# LOC100783902, Glyceraldehyde-3-phosphate dehydrogenase, Glycine max

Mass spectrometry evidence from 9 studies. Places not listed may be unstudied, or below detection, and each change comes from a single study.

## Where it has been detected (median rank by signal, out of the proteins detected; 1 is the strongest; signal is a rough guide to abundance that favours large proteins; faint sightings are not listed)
  radicle  rank 4 of 3100 (1 study)
  tofu  rank 35 of 1300 (1 study)
  miso (microbial community with Glycine max)  rank 37 of 1200 (1 study)
  tempeh (microbial community with Glycine max)  rank 56 of 1100 (1 study)
  leaf  rank 240 of 1800 (4 studies, 15 to 440)
  alternative protein food  rank 590 of 4300 (1 study)
  root  rank 1000 of 5500 (1 study)
  seed  rank 910 of 3500 (1 study)

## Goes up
  first trifoliate leaves of soybean (Williams 82) seedlings grown hydroponically; low phosphate vs high phosphate: 1.9-fold (n=3)